== WFDC2 (WAP four-disulfide core domain protein 2) in Macaca mulatta ==

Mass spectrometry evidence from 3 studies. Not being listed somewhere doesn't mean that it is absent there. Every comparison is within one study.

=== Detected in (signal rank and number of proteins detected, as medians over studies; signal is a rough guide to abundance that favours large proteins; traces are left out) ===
- thyroid gland  no. 29 of 5000 (1 study)
- seminal plasma  no. 63 of 1600 (1 study)
- pituitary gland  no. 250 of 7200 (1 study)
- fallopian tube  no. 820 of 6400 (1 study)
- lung  no. 1500 of 6200 (1 study)
- cecum  no. 2500 of 6500 (1 study)

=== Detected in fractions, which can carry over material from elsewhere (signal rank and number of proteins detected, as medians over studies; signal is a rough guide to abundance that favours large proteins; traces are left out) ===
- amniotic fluid, depleted of abundant proteins  no. 23 of 1300 (1 study)

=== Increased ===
- gestation day 135 vs day 85 [albumin-depleted amniotic fluid from pregnant rhesus macaques]: 2.8× (n=7)
- gestation day 135 vs day 110 [albumin-depleted amniotic fluid from pregnant rhesus macaques]: 1.9× (n=7)